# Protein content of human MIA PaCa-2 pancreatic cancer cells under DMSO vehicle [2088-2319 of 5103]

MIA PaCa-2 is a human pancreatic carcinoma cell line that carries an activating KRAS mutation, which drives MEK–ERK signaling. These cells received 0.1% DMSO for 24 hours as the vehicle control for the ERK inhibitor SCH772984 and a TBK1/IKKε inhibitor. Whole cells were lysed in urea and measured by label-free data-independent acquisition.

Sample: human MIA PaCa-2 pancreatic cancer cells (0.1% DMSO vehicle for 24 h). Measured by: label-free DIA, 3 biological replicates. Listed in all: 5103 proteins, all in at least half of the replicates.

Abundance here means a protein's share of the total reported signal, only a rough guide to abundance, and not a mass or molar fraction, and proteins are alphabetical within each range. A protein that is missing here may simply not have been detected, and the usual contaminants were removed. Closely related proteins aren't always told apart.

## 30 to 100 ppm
ABCF2
ABHD14B
ACAD11
ACADS
ACSF3
ADSL
AKR1B1
ARFIP1
ARHGAP1
ARL3
ARL6IP1
ASMTL
ASPSCR1
ATL3
ATOX1
ATP6AP1
ATP6V1G1
BAIAP2
BCAS2
BCCIP
BTF3L4
CANT1
CAPG
CASP4
CCNK
CDC73
CDK2
CDK5RAP1
CDK5RAP3
CDK9
CHMP1A
CHTOP
CISD2
CLPTM1L
CMBL
CNOT11
COX6B1
CSNK1A1
CTDP1
CTNNBL1
CUL3
CWC22
CYB5A
DCTN1
DECR2
DENR
DHCR24
DHX16
DIP2B
DLG1
DNAJB6
DNPEP
DTD1
EIF2AK2
ELP1
EMC2
EMC6
EMC7
ENAH
EPB41L2
EPS15
ERCC6L
ESF1
ETHE1
FASTKD5
FBXO22
FDFT1
FERMT1
FLOT1
FRYL
FTO
GADD45GIP1
GATB
GCDH
GET4
GGCX
GHITM
GIPC1
GNE
GTF2F2
GTF2H2C
GTPBP6
GYG1
GYS1
HACD2
HEXA
HGS
HMOX2
HPDL
HSD17B7
IDE
IDH3G
IPO11
IRGQ
ITGA3
ITGB4
KDM2A
KYAT3
LCLAT1
LLPH
LPXN
LRWD1
LSM5
LUC7L
MCCC1
MCMBP
MCU
MED16
MIS18A
MOB1A
MRPL39
MRPL50
MRPS2
MRPS28
MRPS7
MTCL2
MYG1
NAA10
NAE1
NCAPD2
NCBP2AS2
NDC80
NDUFA5
NDUFA8
NECAP1
NIPSNAP1
NOM1
NQO2
NRBP1
NRF1
NSUN5
NTMT1
NUCB1
NUDCD3
NUP43
OCIAD2
PACSIN3
PALS2
PC
PDF
PDS5A
PGM1
PHF6
PI4KA
PICALM
PIN1
POLDIP3
POLE3
POLR1B
POLR2A
POLR2B
POLR2J
PPP1R18
PPP1R9B
PPP2CA
PPP2R1B
PPWD1
PRAF2
PREB
PRRC2A
PTPN11
PUS7
QDPR
QTRT1
RAB22A
RAB34
RABL6
RBM42
RBX1
RCL1
REFSEQ
RETSAT
RHOT2
RNF185
RNF213
RO60
RPF1
RPRD1A
RPRD2
SACM1L
SCARB1
SELENOI
SEPHS1
SHC1
SLC25A15
SLC25A22
SLC38A2
SLC39A14
SLC7A1
SMARCA4
SNX1
SNX12
SPATS2L
SPC24
SPG7
SQSTM1
SSU72
STUB1
SUMF2
SUPT4H1
SYNJ2BP
TACO1
TBL1X
TCEAL4
THOC7
TK1
TMED2
TNFRSF6B
TOE1
TOR1A
TOR4A
TRRAP
TUBB4A
TUBG1
UACA
UBE3C
UBL5
UBXN7
UCHL3
UHRF2
UNC45A
UQCR10
USP11
VANGL1
VAPB
VIRMA
WDR44
WDR45B
XPNPEP3
ZNF593
ZNF687
ZNRD2